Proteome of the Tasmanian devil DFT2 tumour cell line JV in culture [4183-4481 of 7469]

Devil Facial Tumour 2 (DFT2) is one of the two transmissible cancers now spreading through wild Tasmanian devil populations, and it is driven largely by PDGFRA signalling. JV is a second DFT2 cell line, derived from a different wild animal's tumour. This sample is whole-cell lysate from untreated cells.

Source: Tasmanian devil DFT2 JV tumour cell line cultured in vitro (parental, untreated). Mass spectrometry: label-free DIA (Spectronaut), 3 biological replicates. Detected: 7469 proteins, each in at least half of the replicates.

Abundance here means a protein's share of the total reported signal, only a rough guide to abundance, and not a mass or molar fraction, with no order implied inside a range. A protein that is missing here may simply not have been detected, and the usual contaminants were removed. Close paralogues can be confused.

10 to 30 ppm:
A0A7N4NMH5 – Uncharacterized protein
A0A7N4PSK3 – BAR domain-containing protein
AAGAB – Alpha and gamma adaptin binding protein [G3WHL4]
ABITRAM – Protein Abitram [A0A7N4PCE2]
ACCS – 1-aminocyclopropane-1-carboxylate synthase homolog (inactive) [G3W3L0]
ACD – Shelterin complex subunit TPP1/Est3 domain-containing protein [A0A7N4PIR0]
ADAM23 – ADAM metallopeptidase domain 23 [G3WY28]
AGRN – Agrin [G3VPX2]
AKAP13 – A-kinase anchoring protein 13 [A0A7N4NTI9]
ALDH3B1 – Aldehyde dehydrogenase [A0A7N4Q1Y6]
AMOTL2 – Angiomotin like 2 [G3VM59]
ANAPC4 – Anaphase-promoting complex subunit 4 [G3VL08]
APIP – Methylthioribulose-1-phosphate dehydratase [G3WDH7]
ARAP3 – ArfGAP with RhoGAP domain, ankyrin repeat and PH domain 3 [A0A7N4V1X3]
ARF5 – ADP ribosylation factor 5 [G3WQM0]
ARHGAP12 – Rho GTPase activating protein 12 [G3W0T9]
ARHGEF17 – DH domain-containing protein [G3W259]
ARL4C – ADP ribosylation factor like GTPase 4C [A0A7N4NUG5]
ARSL – Arylsulfatase L [A0A7N4PR83]
ATM – Serine-protein kinase ATM [G3WB56]
ATP1B2 – Sodium/potassium-transporting ATPase subunit beta [G3WS92]
ATP6 – ATP synthase subunit a [G1FKC3]
ATP8A1 – Phospholipid-transporting ATPase [A0A7N4NI43]
ATXN1L – Ataxin 1 like [G3WY06]
AURKB – Aurora kinase [G3WHU0]
AVEN – Apoptosis and caspase activation inhibitor [A0A7N4P510]
BAZ1A – Bromodomain adjacent to zinc finger domain 1A [A0A7N4PT38]
BCKDHB – Branched chain keto acid dehydrogenase E1 subunit beta [G3WU21]
BCL7A – BAF chromatin remodeling complex subunit BCL7A [A0A7N4PVP5]
BCS1L – Mitochondrial chaperone BCS1 [A0A7N4NZE8]
BOD1L1 – Biorientation of chromosomes in cell division 1 like 1 [A0A7N4V2A8]
BRD2 – Bromodomain containing 2 [G3VDN3]
BRI3BP – BRI3 binding protein [A0A7N4PA38]
BRMS1 – BRMS1 transcriptional repressor and anoikis regulator [A0A7N4PI21]
BTRC – Beta-transducin repeat containing E3 ubiquitin protein ligase [G3WAI5]
BUD23 – BUD23 rRNA methyltransferase and ribosome maturation factor [A0A7N4UX66]
C4H1orf52 – CA052 protein [A0A7N4P242]
CASP7 – Caspase 7 [G3WUJ7]
CCDC12 – Coiled-coil domain containing 12 [A0A7N4V4Z1]
CCDC43 – Coiled-coil domain-containing protein 43 [G3VUD1]
CCDC88A – Coiled-coil domain containing 88A [A0A7N4NJ30]
CCNY – Cyclin Y [A0A7N4PML3]
CDC16 – Cell division cycle 16 [G3W8J5]
CDH7 – Cadherin domain-containing protein [G3W7N1]
CDK19 – Cyclin dependent kinase 19 [G3VI63]
CDR2L – Cerebellar degeneration related protein 2 like [A0A7N4PJ53]
CEP164 – WW domain-containing protein [A0A7N4PT46]
CFAP36 – Cilia- and flagella-associated protein 36 [G3WP14]
CHD2 – DNA helicase [G3WGV5]
CHEK2 – Checkpoint kinase 2 [G3W8L3]
CIAO2B – Cytosolic iron-sulfur assembly component 2B [A0A7N4NGD7]
CIC – HMG box domain-containing protein [A0A7N4V7S6]
CMTM3 – CKLF like MARVEL transmembrane domain containing 3 [A0A7N4PFS6]
COG3 – Conserved oligomeric Golgi complex subunit 3 [G3VRJ2]
COMMD8 – COMM domain-containing protein [G3VTX3]
COPS7B – COP9 signalosome subunit 7B [A0A7N4P339]
COQ3 – Ubiquinone biosynthesis O-methyltransferase, mitochondrial [G3WEX3]
COQ8B – Coenzyme Q8B [A0A7N4NLW8]
COQ9 – Ubiquinone biosynthesis protein [G3WRL4]
CSDC2 – Cold shock domain containing C2 [A0A7N4P1A5]
CSNK1E – Casein kinase 1 epsilon [G3VQ29]
CSNK1G2 – non-specific serine/threonine protein kinase [A0A7N4NJR9]
CSTF1 – Cleavage stimulation factor 50 kDa subunit [G3WIW8]
DCAF1 – DDB1 and CUL4 associated factor 1 [A0A7N4NXI3]
DCAF15 – DDB1 and CUL4 associated factor 15 [A0A7N4PR84]
DCUN1D1 – DCN1-like protein [A0A7N4PY09]
DCX – Doublecortin [G3VFA7]
DCXR – Dicarbonyl and L-xylulose reductase [A0A7N4NXV4]
DDX49 – RNA helicase [G3WBN2]
DEDD – Death effector domain containing [A0A7N4PMA4]
DHRS7B – Dehydrogenase/reductase 7B [A0A7N4PRJ1]
DIAPH3 – Diaphanous related formin 3 [A0A7N4PG30]
DNAJB4 – DnaJ heat shock protein family (Hsp40) member B4 [A0A7N4PPC4]
DOK1 – Docking protein 1 [A0A7N4NPC0]
DPY19L4 – Dpy-19 like 4 [G3WZH7]
DYM – Dymeclin [A0A7N4NYP1]
EED – Embryonic ectoderm development [A0A7N4PPQ3]
EEFSEC – Eukaryotic elongation factor, selenocysteine-tRNA specific [A0A7N4P661]
EHMT2 – Euchromatic histone lysine methyltransferase 2 [G3W1Z0]
ENO3 – phosphopyruvate hydratase [G3VUH5]
ERGIC2 – Endoplasmic reticulum-Golgi intermediate compartment protein [G3VQR2]
FAM210A – Family with sequence similarity 210 member A [A0A7N4PZ51]
FAM8A1 – Family with sequence similarity 8 member A1 [A0A7N4PYC4]
FAM91A1 – Family with sequence similarity 91 member A1 [G3WS09]
FBN1 – Fibrillin 1 [A0A7N4UZH5]
FDXR – NADPH:adrenodoxin oxidoreductase, mitochondrial [A0A7N4PGD7]
FGD6 – FYVE, RhoGEF and PH domain containing 6 [A0A7N4PLR4]
FHOD3 – Formin homology 2 domain containing 3 [G3WK81]
G3WXX8 – mRNA-decapping enzyme C-terminal domain-containing protein
GBA2 – Non-lysosomal glucosylceramidase [G3WMQ4]
GCC2 – GRIP and coiled-coil domain containing 2 [A0A7N4V2N5]
GEMIN2 – Gem-associated protein 2 [A0A7N4PWW0]
GEMIN4 – Gem nuclear organelle associated protein 4 [A0A7N4P1D8]
GGCT – gamma-glutamylcyclotransferase [A0A7N4NS16]
GK – glycerol kinase [G3VW88]
GMEB2 – Glucocorticoid modulatory element binding protein 2 [A0A7N4PVB1]
GOLM1 – Golgi membrane protein 1 [G3W1F4]
GPN3 – GPN-loop GTPase 3 [A0A7N4V7U9]
GPR137B – G protein-coupled receptor 137B [G3WAB6]
GTF3C4 – General transcription factor IIIC subunit 4 [G3X3J4]
GTPBP6 – GTP binding protein 6 (putative) [G3WSD9]
HERC4 – HECT and RLD domain containing E3 ubiquitin protein ligase 4 [G3WFX6]
HKDC1 – hexokinase [A0A7N4P144]
HSD17B7 – Hydroxysteroid 17-beta dehydrogenase 7 [A0A7N4PT97]
IFT27 – Intraflagellar transport 27 [G3WH06]
IFT74 – Intraflagellar transport 74 [A0A7N4P3T3]
IKBKG – Inhibitor of nuclear factor kappa B kinase regulatory subunit gamma [G3VKD7]
INTS7 – Integrator complex subunit 7 [G3VFT1]
INTS8 – Integrator complex subunit 8 [G3WZT1]
ISY1 – ISY1 splicing factor homolog [A0A7N4PQP4]
ITSN2 – Intersectin 2 [G3VAI5]
JAK1 – Tyrosine-protein kinase [G3WN84]
KDM4B – [histone H3]-trimethyl-L-lysine(9) demethylase [A0A7N4PX96]
KDM5C – [histone H3]-trimethyl-L-lysine(4) demethylase [G3VQR9]
KIF15 – Kinesin family member 15 [G3WJ93]
KIFAP3 – Kinesin associated protein 3 [G3WEX1]
KNOP1 – Small acidic protein-like domain-containing protein [A0A7N4PL27]
KXD1 – KxDL motif-containing protein 1 [A0A7N4PSX0]
LARGE1 – LARGE xylosyl- and glucuronyltransferase 1 [G3WZB2]
LGMN – Legumain [G3W763]
LITAF – Lipopolysaccharide induced TNF factor [G3WH57]
LOC100916642 – von Willebrand factor A domain containing 5A [A0A7N4NVE4]
LOC100917936 – Selenoprotein N [A0A7N4PSU7]
LOC100924962 – Thioredoxin domain-containing protein [G3WMK6]
LOC100929190 – Carboxylic ester hydrolase [A0A7N4PEC7]
LOC100932742 – Protein FAM50A [A0A7N4PA83]
LOC100934370 – Dol-P-Glc:Glc(2)Man(9)GlcNAc(2)-PP-Dol alpha-1,2-glucosyltransferase [A0A7N4NRP6]
LOC111719513 – Serpin domain-containing protein [G3VJ12]
LOC116422376 – BTB domain-containing protein [A0A7N4NNC7]
LRIG1 – Leucine rich repeats and immunoglobulin like domains 1 [A0A7N4UYY4]
LTN1 – E3 ubiquitin-protein ligase listerin [A0A7N4P540]
LUZP1 – Leucine zipper protein 1 [A0A7N4V6J0]
LYRM7 – Complex III assembly factor LYRM7 [A0A7N4NKM4]
LYST – Lysosomal trafficking regulator [G3WJ47]
MACIR – Macrophage immunometabolism regulator [G3VV77]
MAN1A1 – alpha-1,2-Mannosidase [G3WDB3]
MARK2 – Microtubule affinity regulating kinase 2 [A0A7N4PNF7]
MBLAC2 – Metallo-beta-lactamase domain-containing protein [A0A7N4PQZ4]
MBNL2 – Muscleblind like splicing regulator 2 [G3WAU5]
MCUR1 – Mitochondrial calcium uniporter regulator 1 [A0A7N4NVQ5]
MED13 – Mediator of RNA polymerase II transcription subunit 13 [A0A7N4NLV8]
MED15 – Mediator of RNA polymerase II transcription subunit 15 [G3VQ63]
MED20 – Mediator of RNA polymerase II transcription subunit 20 [A0A7N4P6Q5]
MED24 – Mediator of RNA polymerase II transcription subunit 24 [A0A7N4PZ50]
MEGF10 – Multiple EGF like domains 10 [A0A7N4PJ25]
METTL3 – Methyltransferase 3, N6-adenosine-methyltransferase complex catalytic subunit [G3W4R2]
METTL9 – Methyltransferase like 9 [A0A7N4NX91]
MFN1 – Mitofusin 1 [G3WWM7]
MINK1 – Misshapen like kinase 1 [A0A7N4NK65]
MNAT1 – MNAT1 component of CDK activating kinase [G3WUY2]
MPRIP – PH domain-containing protein [G3WY05]
MPZ – Myelin protein P0 [A0A7N4NN84]
MRPL28 – Large ribosomal subunit protein bL28m [G3W029]
MRPL30 – Large ribosomal subunit protein uL30m [A0A7N4P4T2]
MRPL43 – Large ribosomal subunit protein mL43 [A0A7N4NPN9]
MRPS11 – Mitochondrial ribosomal protein S11 [G3VA58]
MRPS35 – Mitochondrial ribosomal protein S35 [A0A7N4PHH4]
MTFR1L – Mitochondrial fission regulator [A0A7N4PC48]
MTIF2 – Mitochondrial translational initiation factor 2 [G3VPE4]
MTR – Methionine synthase [G3VJM1]
MYH14 – Myosin heavy chain 14 [A0A7N4P5Q9]
MYO10 – Myosin X [G3W0Q7]
NARS2 – asparagine--tRNA ligase [A0A7N4PU80]
NAXD – ATP-dependent (S)-NAD(P)H-hydrate dehydratase [G3W182]
NCBP2 – Nuclear cap-binding protein subunit 2 [A0A7N4PS43]
NCBP3 – Nuclear cap-binding protein subunit 3 [A0A7N4PLW8]
NDUFAF7 – Protein arginine methyltransferase NDUFAF7 [G3W920]
NHP2 – Ribonucloprotein [A0A7N4NYC1]
NOA1 – Nitric oxide associated 1 [A0A7N4P641]
NOTCH3 – Notch receptor 3 [A0A7N4NMU3]
NSMCE2 – E3 SUMO-protein ligase NSE2 [A0A7N4NZQ4]
NSUN4 – NOP2/Sun RNA methyltransferase 4 [A0A7N4PDP1]
NT5C3B – 5'-nucleotidase [A0A7N4PRD0]
NUDT17 – Nudix hydrolase 17 [G3X2P3]
OPTN – Optineurin [G3WPC5]
ORC2 – Origin recognition complex subunit 2 [G3WHS3]
PACS2 – Phosphofurin acidic cluster sorting protein 2 [G3VUV9]
PAFAH1B3 – Platelet activating factor acetylhydrolase 1b catalytic subunit 3 [A0A7N4PI64]
PBK – PDZ binding kinase [G3X202]
PCDH9 – Protocadherin 9 [A0A7N4P8M1]
PDPK1 – 3-phosphoinositide-dependent protein kinase 1 [G3W0R2]
PDSS2 – Decaprenyl diphosphate synthase subunit 2 [G3WSH3]
PEAK1 – Pseudopodium enriched atypical kinase 1 [G3WKM2]
PHIP – Pleckstrin homology domain interacting protein [G3W5F5]
PHLDB2 – Pleckstrin homology like domain family B member 2 [A0A7N4NX54]
PHYH – phytanoyl-CoA dioxygenase [A0A7N4PHS3]
PIK3C3 – Phosphatidylinositol 3-kinase catalytic subunit type 3 [A0A7N4P0S6]
PIK3CA – phosphatidylinositol-4,5-bisphosphate 3-kinase [G3WV63]
PIK3R1 – Phosphatidylinositol 3-kinase regulatory subunit alpha [G3W1N3]
PLA2G15 – Phospholipase A2 group XV [A0A7N4PK87]
PLD1 – Phospholipase [A0A7N4PDU5]
PLEKHG4 – Pleckstrin homology and RhoGEF domain containing G4 [G3WFC3]
PLEKHO2 – Pleckstrin homology domain containing O2 [A0A7N4P5P1]
PLXNA2 – Plexin A2 [G3VZ33]
PNKP – Polynucleotide kinase 3'-phosphatase [A0A7N4PZL4]
POLB – DNA polymerase [G3X095]
POLR3B – DNA-directed RNA polymerase subunit beta [G3WF35]
POLR3F – DNA-directed RNA polymerase III subunit RPC6 [G3X173]
POMGNT2 – Protein O-linked-mannose beta-1,4-N-acetylglucosaminyltransferase 2 [G3VM51]
PPP1R21 – Protein phosphatase 1 regulatory subunit 21 [A0A7N4PET5]
PPP2R5A – Serine/threonine-protein phosphatase 2A 56 kDa regulatory subunit [A0A7N4PIZ6]
PRC1 – Protein regulator of cytokinesis 1 [G3WAD7]
PRKD3 – Serine/threonine-protein kinase [G3W6V1]
PRKDC – DNA-dependent protein kinase catalytic subunit [G3WM36]
PRMT9 – Protein arginine methyltransferase 9 [A0A7N4P7G3]
PSMB8 – Proteasome subunit beta [A0A7N4PKF7]
PSMD10 – Proteasome 26S subunit, non-ATPase 10 [G3WJM0]
PTGR1 – Prostaglandin reductase 1 [A0A7N4V3E3]
PXDNL – Peroxidasin like [G3WLQ3]
RAB29 – Ras-related protein Rab [A0A7N4PFZ7]
RBM15B – RNA binding motif protein 15B [G3WBM4]
REEP4 – Receptor expression-enhancing protein [A0A7N4PVC3]
RETREG1 – Reticulophagy regulator 1 [G3VSF3]
RFC1 – Replication factor C subunit 1 [G3VTW4]
RGS3 – RGS domain-containing protein [A0A7N4P1V2]
RHOT2 – Mitochondrial Rho GTPase [G3W9Z8]
RILPL2 – Rab interacting lysosomal protein like 2 [G3WRX6]
RNF2 – RING-type E3 ubiquitin transferase [G3W3C4]
RNF20 – E3 ubiquitin protein ligase [A0A7N4NZX6]
RRP8 – Ribosomal RNA-processing protein 8 [G3W5Q0]
RTN4IP1 – Reticulon 4 interacting protein 1 [A0A7N4PW38]
RUFY1 – RUN and FYVE domain containing 1 [A0A7N4UX73]
RXRB – Retinoid X receptor beta [G3VV01]
SACS – Sacsin molecular chaperone [G3VF59]
SAHAI-01 – Ig-like domain-containing protein [A0A7N4PB73]
SCRN3 – Secernin 3 [G3WT68]
SDF4 – 45 kDa calcium-binding protein [G3W018]
SGF29 – SAGA complex associated factor 29 [A0A7N4NHF5]
SGPP1 – Sphingosine-1-phosphate phosphatase 1 [G3VGX8]
SH3GLB2 – SH3 domain containing GRB2 like, endophilin B2 [A0A7N4P0J0]
SHARPIN – SHANK associated RH domain interactor [G3VUU5]
SHPK – Sedoheptulokinase [A0A7N4P5K5]
SLC25A17 – Solute carrier family 25 member 17 [G3VB05]
SLC25A35 – Solute carrier family 25 member 35 [G3WFX7]
SLC38A2 – Solute carrier family 38 member 2 [G3W0C8]
SLC39A6 – Solute carrier family 39 member 6 [G3WU64]
SLC4A1AP – Solute carrier family 4 member 1 adaptor protein [G3WPR9]
SLC6A6 – Transporter [G3X055]
SLITRK2 – SLIT and NTRK like family member 2 [A0A7N4UY25]
SMAP1 – Small ArfGAP 1 [G3WPH0]
SMC5 – Structural maintenance of chromosomes protein 5 [A0A7N4P1V6]
SMG1 – non-specific serine/threonine protein kinase [A0A7N4V7G2]
SMG9 – Nonsense-mediated mRNA decay factor SMG9 [G3VK83]
SNRNP48 – Small nuclear ribonucleoprotein U11/U12 subunit 48 [A0A7N4NJY1]
SPAG5 – Sperm associated antigen 5 [G3WM05]
SPAST – Spastin [A0A7N4PN85]
SPATA5 – Spermatogenesis associated 5 [A0A7N4V2R2]
SPATS2 – Spermatogenesis associated serine rich 2 [G3VYA1]
SQOR – FAD/NAD(P)-binding domain-containing protein [A0A7N4NQZ1]
STARD3NL – STARD3 N-terminal like [G3VLT9]
STIM2 – Stromal interaction molecule 2 [A0A7N4PQ61]
STX2 – Syntaxin 2 [A0A7N4UYZ9]
SUPV3L1 – ATP-dependent RNA helicase SUPV3L1, mitochondrial [G3VCW1]
SURF6 – Surfeit 6 [A0A7N4P933]
SYN1 – Synapsin I [A0A7N4PHX0]
TAMM41 – Phosphatidate cytidylyltransferase, mitochondrial [G3X3H0]
TBC1D10B – Rab-GAP TBC domain-containing protein [A0A7N4UZY3]
TCP11L1 – T-complex 11 like 1 [A0A7N4UX49]
TELO2 – Telomere length regulation protein TEL2 homolog [G3WA99]
TFDP1 – Transcription factor [G3WQY3]
THBD – Thrombomodulin [A0A7N4P5B3]
TIMM10B – Mitochondrial import inner membrane translocase subunit [A0A7N4V297]
TIPRL – TIP41-like protein [A0A7N4NPR5]
TMA16 – Translation machinery-associated protein 16 [G3WTS3]
TMEM128 – Transmembrane protein 128 [A0A7N4UXV0]
TMEM161A – Transmembrane protein 161A [G3WGE8]
TMEM181 – Transmembrane protein 181 [A0A7N4NHB1]
TMEM199 – Transmembrane protein 199 [A0A7N4V002]
TMEM263 – Transmembrane protein 263 [A0A7N4V1Y0]
TOR1B – Torsin family 1 member B [A0A7N4PHW1]
TPX2 – TPX2 microtubule nucleation factor [G3WJN3]
TRAPPC13 – Trafficking protein particle complex subunit 13 [A0A7N4PP55]
TRIM33 – RING-type E3 ubiquitin transferase [A0A7N4NUY0]
TRMT5 – tRNA (guanine(37)-N1)-methyltransferase [A0A7N4PEC8]
TSPAN14 – Tetraspanin [A0A7N4NHD6]
TSPAN32 – Tetraspanin 32 [A0A7N4V0R7]
TXNRD3 – thioredoxin-disulfide reductase [G3WF07]
TYK2 – Tyrosine-protein kinase [G3W042]
UBAC2 – UBA domain containing 2 [A0A7N4PE30]
UBL7 – Ubiquitin like 7 [A0A7N4NFK6]
UBR1 – E3 ubiquitin-protein ligase [G3W8M9]
UPF3B – UPF3B regulator of nonsense mediated mRNA decay [G3W3H2]
USF1 – Upstream transcription factor 1 [A0A7N4NNV9]
VCPIP1 – ubiquitinyl hydrolase 1 [G3W8T0]
VPS37A – VPS37A subunit of ESCRT-I [A0A7N4PV56]
VTI1A – Vesicle transport through interaction with t-SNAREs 1A [A0A7N4PWH2]
WDR48 – WD repeat-containing protein 48 [A0A7N4PVI7]
WDR75 – WD repeat domain 75 [G3W9S2]
WDR76 – WD repeat-containing protein 76 [G3WPG1]
WIPI1 – WD repeat domain, phosphoinositide interacting 1 [A0A7N4PXA0]
WRN – DNA helicase [G3VTA3]
YJU2 – Splicing factor YJU2 [G3W9R5]
YTHDF1 – YTH domain-containing family protein [G3W9R7]
ZFAND2B – Zinc finger AN1-type containing 2B [A0A7N4V844]
ZMYM2 – Zinc finger MYM-type containing 2 [A0A7N4V4Z6]
ZNF512B – Zinc finger protein 512B [G3WXH9]
ZNF536 – Zinc finger protein 536 [A0A7N4UZJ7]
ZNFX1 – Zinc finger NFX1-type containing 1 [G3W448]
ZWINT – ZW10 interacting kinetochore protein [A0A7N4NMK8]